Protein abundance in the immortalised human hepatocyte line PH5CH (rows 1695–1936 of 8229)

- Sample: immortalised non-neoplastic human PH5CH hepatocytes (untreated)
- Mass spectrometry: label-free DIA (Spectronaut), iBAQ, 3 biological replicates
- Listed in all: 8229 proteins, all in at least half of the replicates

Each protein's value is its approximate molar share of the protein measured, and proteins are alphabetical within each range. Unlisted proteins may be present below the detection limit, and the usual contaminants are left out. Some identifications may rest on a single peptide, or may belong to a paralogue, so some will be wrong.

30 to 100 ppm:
Angio-associated migratory cell protein (AAMP) [Q13685]; BRISC complex subunit Abraxas 2 (ABRAXAS2) [Q15018]; Apoptotic chromatin condensation inducer in the nucleus (ACIN1) [Q9UKV3]; ADP-ribosylhydrolase ARH3 (ADPRS) [Q9NX46]; ATPase family gene 2 protein homolog A (AFG2A) [Q8NB90]; Mitochondrial inner membrane m-AAA protease component AFG3L2 (AFG3L2) [Q9Y4W6]; Acylglycerol kinase, mitochondrial (AGK) [Q53H12]; Alkyldihydroxyacetonephosphate synthase, peroxisomal (AGPS) [O00116]; Axin interactor, dorsalization-associated protein (AIDA) [Q96BJ3]; GTP:AMP phosphotransferase AK3, mitochondrial (AK3) [Q9UIJ7]; Adenylate kinase isoenzyme 6 (AK6) [Q9Y3D8]; A-kinase anchor protein 17A (AKAP17A) [Q02040]; Aldehyde dehydrogenase family 3 member A2 (ALDH3A2) [P51648]; Amphiphysin (AMPH) [P49418]; AP-1 complex subunit sigma-1A (AP1S1) [P61966]; Acylamino-acid-releasing enzyme (APEH) [P13798]; Arfaptin-1 (ARFIP1) [P53367]; Arginine and glutamate-rich protein 1 (ARGLU1) [Q9NWB6]; ADP-ribosylation factor-like protein 1 (ARL1) [P40616]; ADP-ribosylation factor-like protein 8B (ARL8B) [Q9NVJ2]; Actin-related protein 2/3 complex subunit 1A (ARPC1A) [Q92747]; ATP synthase F(0) complex subunit j, mitochondrial (ATP5MJ) [P56378]; V-type proton ATPase 16 kDa proteolipid subunit c (ATP6V0C) [P27449]; V-type proton ATPase subunit C 1 (ATP6V1C1) [P21283]; V-type proton ATPase subunit F (ATP6V1F) [Q16864]; Bcl-2-like protein 1 (BCL2L1) [Q07817]; Myc box-dependent-interacting protein 1 (BIN1) [O00499]; Histone-arginine methyltransferase CARM1 (CARM1) [Q86X55]; Cysteine--tRNA ligase, cytoplasmic (CARS1) [P49589]; Cystathionine beta-synthase (CBS) [P35520].
Cell division cycle and apoptosis regulator protein 1 (CCAR1) [Q8IX12]; Coiled-coil domain-containing protein 25 (CCDC25) [Q86WR0]; PAT complex subunit CCDC47 (CCDC47) [Q96A33]; Coiled-coil domain-containing protein 50 (CCDC50) [Q8IVM0]; Copper chaperone for superoxide dismutase (CCS) [O14618]; CD44 antigen (CD44) [P16070]; CD59 glycoprotein (CD59) [P13987]; Cadherin-2 (CDH2) [P19022]; Cyclin-dependent kinase 6 (CDK6) [Q00534]; Centrin-2 (CETN2) [P41208]; Anamorsin (CIAPIN1) [Q6FI81]; Cytochrome c oxidase assembly factor 3 homolog, mitochondrial (COA3) [Q9Y2R0]; COMM domain-containing protein 5 (COMMD5) [Q9GZQ3]; Catechol O-methyltransferase (COMT) [P21964]; Coatomer subunit gamma-2 (COPG2) [Q9UBF2]; Cartilage-associated protein (CRTAP) [O75718]; Cullin-4B (CUL4B) [Q13620]; CXXC motif containing zinc binding protein (CZIB) [Q9NWV4]; Deoxycytidine kinase (DCK) [P27707]; Probable ATP-dependent RNA helicase DDX56 (DDX56) [Q9NY93]; Diablo IAP-binding mitochondrial protein (DIABLO) [Q9NR28]; Exosome complex exonuclease RRP44 (DIS3) [Q9Y2L1]; Dihydrolipoyllysine-residue acetyltransferase component of pyruvate dehydrogenase complex, mitochondrial (DLAT) [P10515]; DnaJ homolog subfamily C member 2 (DNAJC2) [Q99543]; DnaJ homolog subfamily C member 3 (DNAJC3) [Q13217]; 5-hydroxymethyl-dUMP N-hydrolase (DNPH1) [O43598]; Dolichol-phosphate mannosyltransferase subunit 1 (DPM1) [O60762]; D-aminoacyl-tRNA deacylase 1 (DTD1) [Q8TEA8]; Cytoplasmic dynein 1 light intermediate chain 2 (DYNC1LI2) [O43237]; Dynein light chain roadblock-type 1 (DYNLRB1) [Q9NP97].
Enhancer of mRNA-decapping protein 4 (EDC4) [Q6P2E9]; Zinc phosphodiesterase ELAC protein 2 (ELAC2) [Q9BQ52]; Echinoderm microtubule-associated protein-like 4 (EML4) [Q9HC35]; Ephrin type-A receptor 2 (EPHA2) [P29317]; Epidermal growth factor receptor substrate 15-like 1 (EPS15L1) [Q9UBC2]; Persulfide dioxygenase ETHE1, mitochondrial (ETHE1) [O95571]; Exosome complex component RRP4 (EXOSC2) [Q13868]; Protein FAM98B (FAM98B) [Q52LJ0]; Filamin-binding LIM protein 1 (FBLIM1) [Q8WUP2]; Fermitin family homolog 2 (FERMT2) [Q96AC1]; Pre-mRNA 3'-end-processing factor FIP1 (FIP1L1) [Q6UN15]; Peptidyl-prolyl cis-trans isomerase FKBP9 (FKBP9) [O95302]; Protein flightless-1 homolog (FLII) [Q13045]; Large ribosomal subunit protein mL64 (GADD45GIP1) [Q8TAE8]; Stalled ribosome sensor GCN1 (GCN1) [Q92616]; Guanine nucleotide-binding protein G(i) subunit alpha-3 (GNAI3) [P08754]; G-patch domain and KOW motifs-containing protein (GPKOW) [Q92917]; Probable glutathione peroxidase 8 (GPX8) [Q8TED1]; Glutathione S-transferase Mu 3 (GSTM3) [P21266]; Glycogenin-1 (GYG1) [P46976]; Hyaluronan synthase 1 (HAS1) [Q92839]; Beta-hexosaminidase subunit beta (HEXB) [P07686]; Hepatocyte growth factor-regulated tyrosine kinase substrate (HGS) [O14964]; Hippocalcin-like protein 1 (HPCAL1) [P37235]; Estradiol 17-beta-dehydrogenase 11 (HSD17B11) [Q8NBQ5]; Immediate early response 3-interacting protein 1 (IER3IP1) [Q9Y5U9]; Kinesin-like protein KIF11 (KIF11) [P52732]; Kinesin light chain 1 (KLC1) [Q07866]; Importin subunit alpha-5 (KPNA1) [P52294]; Endoribonuclease LACTB2 (LACTB2) [Q53H82].
Glutathione S-transferase LANCL1 (LANCL1) [O43813]; LEM domain-containing protein 2 (LEMD2) [Q8NC56]; Galectin-3-binding protein (LGALS3BP) [Q08380]; LIM and cysteine-rich domains protein 1 (LMCD1) [Q9NZU5]; Lon protease homolog, mitochondrial (LONP1) [P36776]; Alpha-2-macroglobulin receptor-associated protein (LRPAP1) [P30533]; Leucine-rich repeat-containing protein 20 (LRRC20) [Q8TCA0]; Protein LSM12 (LSM12) [Q3MHD2]; Luc7-like protein 3 (LUC7L3) [O95232]; Dual specificity mitogen-activated protein kinase kinase 1 (MAP2K1) [Q02750]; MAP7 domain-containing protein 1 (MAP7D1) [Q3KQU3]; Mitochondrial antiviral-signaling protein (MAVS) [Q7Z434]; Methylcrotonoyl-CoA carboxylase beta chain, mitochondrial (MCCC2) [Q9HCC0]; Mini-chromosome maintenance complex-binding protein (MCMBP) [Q9BTE3]; Male-enhanced antigen 1 (MEA1) [Q16626]; tRNA (guanine-N(7)-)-methyltransferase (METTL1) [Q9UBP6]; Mitochondrial genome maintenance exonuclease 1 (MGME1) [Q9BQP7]; Methylated-DNA--protein-cysteine methyltransferase (MGMT) [P16455]; Mitochondrial ribosome and complex I assembly factor AltMIEF1 (MIEF1) [L0R8F8]; Protein MIX23 (MIX23) [Q4VC31]; Large ribosomal subunit protein uL16m (MRPL16) [Q9NX20]; Large ribosomal subunit protein uL18m (MRPL18) [Q9H0U6]; Large ribosomal subunit protein mL38 (MRPL38) [Q96DV4]; Large ribosomal subunit protein uL29m (MRPL47) [Q9HD33]; Large ribosomal subunit protein mL66 (MRPS18A) [Q9NVS2]; Small ribosomal subunit protein mS40 (MRPS18B) [Q9Y676]; Small ribosomal subunit protein mS25 (MRPS25) [P82663]; Small ribosomal subunit protein mS27 (MRPS27) [Q92552]; Small ribosomal subunit protein uS9m (MRPS9) [P82933]; Exosome RNA helicase MTR4 (MTREX) [P42285].
Unconventional myosin-Ib (MYO1B) [O43795]; RNA cytidine acetyltransferase (NAT10) [Q9H0A0]; BOS complex subunit NCLN (NCLN) [Q969V3]; Nuclear receptor coactivator 5 (NCOA5) [Q9HCD5]; Protein NDRG3 (NDRG3) [Q9UGV2]; NADH dehydrogenase [ubiquinone] 1 alpha subcomplex subunit 12 (NDUFA12) [Q9UI09]; NADH dehydrogenase [ubiquinone] 1 alpha subcomplex subunit 9, mitochondrial (NDUFA9) [Q16795]; NADH dehydrogenase [ubiquinone] iron-sulfur protein 5 (NDUFS5) [O43920]; NADH dehydrogenase [ubiquinone] iron-sulfur protein 8, mitochondrial (NDUFS8) [O00217]; Sialidase-1 (NEU1) [Q99519]; Nuclear factor NF-kappa-B p100 subunit (NFKB2) [Q00653]; NFU1 iron-sulfur cluster scaffold homolog, mitochondrial (NFU1) [Q9UMS0]; NHL repeat-containing protein 2 (NHLRC2) [Q8NBF2]; Nucleoside diphosphate kinase homolog 7 (NME7) [Q9Y5B8]; RNA-binding protein NOB1 (NOB1) [Q9ULX3]; BOS complex subunit NOMO2 (NOMO2) [Q5JPE7]; Nuclear protein localization protein 4 homolog (NPLOC4) [Q8TAT6]; Cytosolic Fe-S cluster assembly factor NUBP1 (NUBP1) [P53384]; Nucleobindin-1 (NUCB1) [Q02818]; NudC domain-containing protein 3 (NUDCD3) [Q8IVD9]; Diphosphoinositol polyphosphate phosphohydrolase 1 (NUDT3) [O95989]; Nucleoporin Nup37 (NUP37) [Q8NFH4]; Nuclear pore complex protein Nup50 (NUP50) [Q9UKX7]; Nuclear pore glycoprotein p62 (NUP62) [P37198]; Dynamin-like GTPase OPA1, mitochondrial (OPA1) [O60313]; Oligosaccharyltransferase complex subunit OSTC (OSTC) [Q9NRP0]; Prolyl 4-hydroxylase subunit alpha-1 (P4HA1) [P13674]; Protein kinase C and casein kinase substrate in neurons protein 3 (PACSIN3) [Q9UKS6]; RNA polymerase II-associated factor 1 homolog (PAF1) [Q8N7H5]; Serine/threonine-protein kinase PAK 1 (PAK1) [Q13153].
Pyridoxal-dependent decarboxylase domain-containing protein 1 (PDXDC1) [Q6P996]; ATP-dependent 6-phosphofructokinase, muscle type (PFKM) [P08237]; Pleckstrin homology-like domain family A member 1 (PHLDA1) [Q8WV24]; Peptidyl-prolyl cis-trans isomerase NIMA-interacting 4 (PIN4) [Q9Y237]; Polyribonucleotide nucleotidyltransferase 1, mitochondrial (PNPT1) [Q8TCS8]; DNA-directed RNA polymerases I and III subunit RPAC2 (POLR1D) [P0DPB6]; DNA-directed RNA polymerase II subunit RPB2 (POLR2B) [P30876]; Ribonucleases P/MRP protein subunit POP1 (POP1) [Q99575]; Peptidyl-prolyl cis-trans isomerase-like 3 (PPIL3) [Q9H2H8]; E3 ubiquitin-protein ligase PPP1R11 (PPP1R11) [O60927]; RelA-associated inhibitor (PPP1R13L) [Q8WUF5]; Phostensin (PPP1R18) [Q6NYC8]; Serine/threonine-protein phosphatase 2A 56 kDa regulatory subunit delta isoform (PPP2R5D) [Q14738]; Serine/threonine-protein phosphatase 4 catalytic subunit (PPP4C) [P60510]; cAMP-dependent protein kinase catalytic subunit alpha (PRKACA) [P17612]; U4/U6 small nuclear ribonucleoprotein Prp3 (PRPF3) [O43395]; U4/U6 small nuclear ribonucleoprotein Prp31 (PRPF31) [Q8WWY3]; U4/U6 small nuclear ribonucleoprotein Prp4 (PRPF4) [O43172]; Protein PRRC1 (PRRC1) [Q96M27]; Protein PRRC2C (PRRC2C) [Q9Y520]; Putative peptidyl-tRNA hydrolase PTRHD1 (PTRHD1) [Q6GMV3]; Pyrroline-5-carboxylate reductase 1, mitochondrial (PYCR1) [P32322]; Queuosine 5'-phosphate N-glycosylase/hydrolase (QNG1) [Q5T6V5]; Ras-related protein Rab-34 (RAB34) [Q9BZG1]; Ras-related protein Rab-8A (RAB8A) [P61006]; Double-strand-break repair protein rad21 homolog (RAD21) [O60216]; DNA repair protein RAD50 (RAD50) [Q92878]; RNA guanine-N7 methyltransferase activating subunit (RAMAC) [Q9BTL3]; Pre-mRNA-splicing factor RBM22 (RBM22) [Q9NW64]; Retinol dehydrogenase 11 (RDH11) [Q8TC12].
Replication factor C subunit 3 (RFC3) [P40938]; 2-iminobutanoate/2-iminopropanoate deaminase (RIDA) [P52758]; Ribonuclease H2 subunit C (RNASEH2C) [Q8TDP1]; RNA-binding protein RO60 (RO60) [P10155]; Roundabout homolog 1 (ROBO1) [Q9Y6N7]; Ribulose-phosphate 3-epimerase (RPE) [Q96AT9]; Ribosomal protein uL30-like (RPL7L1) [Q6DKI1]; Ras-related protein R-Ras2 (RRAS2) [P62070]; Ribosomal RNA processing protein 1 homolog B (RRP1B) [Q14684]; RNA polymerase-associated protein RTF1 homolog (RTF1) [Q92541]; Scaffold attachment factor B1 (SAFB) [Q15424]; Deoxynucleoside triphosphate triphosphohydrolase SAMHD1 (SAMHD1) [Q9Y3Z3]; Spliceosome associated factor 3, U4/U6 recycling protein (SART3) [Q15020]; Secretory carrier-associated membrane protein 4 (SCAMP4) [Q969E2]; Sec1 family domain-containing protein 1 (SCFD1) [Q8WVM8]; Endophilin-B2 (SH3GLB2) [Q9NR46]; Tricarboxylate transport protein, mitochondrial (SLC25A1) [P53007]; Mothers against decapentaplegic homolog 2 (SMAD2) [Q15796]; U4/U6.U5 small nuclear ribonucleoprotein 27 kDa protein (SNRNP27) [Q8WVK2]; U2 small nuclear ribonucleoprotein B'' (SNRPB2) [P08579]; Sorting nexin-1 (SNX1) [Q13596]; Sorting nexin-5 (SNX5) [Q9Y5X3]; SPARC (SPARC) [P09486]; Signal recognition particle subunit SRP54 (SRP54) [P61011]; Signal transducer and activator of transcription 3 (STAT3) [P40763]; Stomatin (STOM) [P27105]; Dolichyl-diphosphooligosaccharide--protein glycosyltransferase subunit STT3A (STT3A) [P46977]; Transcription elongation factor SPT4 (SUPT4H1) [P63272]; Synaptojanin-2-binding protein (SYNJ2BP) [P57105]; Tapasin (TAPBP) [O15533].
FAST kinase domain-containing protein 4 (TBRG4) [Q969Z0]; TGF-beta receptor type-2 (TGFBR2) [P37173]; Mitochondrial import inner membrane translocase subunit Tim10 (TIMM10) [P62072]; Mitochondrial import inner membrane translocase subunit Tim23 (TIMM23) [O14925]; Mitochondrial import inner membrane translocase subunit TIM50 (TIMM50) [Q3ZCQ8]; Transmembrane emp24 domain-containing protein 5 (TMED5) [Q9Y3A6]; Transmembrane protein 205 (TMEM205) [Q6UW68]; Thioredoxin-related transmembrane protein 2 (TMX2) [Q9Y320]; 182 kDa tankyrase-1-binding protein (TNKS1BP1) [Q9C0C2]; TP53-binding protein 1 (TP53BP1) [Q12888]; Quinone oxidoreductase PIG3 (TP53I3) [Q53FA7]; Tumor protein D52 (TPD52) [P55327]; E3 ubiquitin/ISG15 ligase TRIM25 (TRIM25) [Q14258]; Elongation factor Ts, mitochondrial (TSFM) [P43897]; Translin-associated protein X (TSNAX) [Q99598]; Tetratricopeptide repeat protein 9C (TTC9C) [Q8N5M4]; Tubulin--tyrosine ligase-like protein 12 (TTLL12) [Q14166]; Tubulin alpha-1C chain (TUBA1C) [Q9BQE3]; Tubulin alpha-4A chain (TUBA4A) [P68366]; Tubulin beta-4A chain (TUBB4A) [P04350]; Ubiquitin-like modifier-activating enzyme 6 (UBA6) [A0AVT1]; Ubiquitin-like domain-containing CTD phosphatase 1 (UBLCP1) [Q8WVY7]; Protein unc-45 homolog A (UNC45A) [Q9H3U1]; Ubiquinol-cytochrome c reductase complex assembly factor 2 (UQCC2) [Q9BRT2]; Ubiquitin carboxyl-terminal hydrolase 39 (USP39) [Q53GS9]; Actin-binding protein WASF2 (WASF2) [Q9Y6W5]; WD repeat-containing protein 18 (WDR18) [Q9BV38]; WD repeat-containing protein 5 (WDR5) [P61964]; Transcriptional coactivator YAP1 (YAP1) [P46937]; Tyrosine-protein kinase Yes (YES1) [P07947].
Zinc finger CCCH-type antiviral protein 1 (ZC3HAV1) [Q7Z2W4]; Zinc finger Ran-binding domain-containing protein 2 (ZRANB2) [O95218].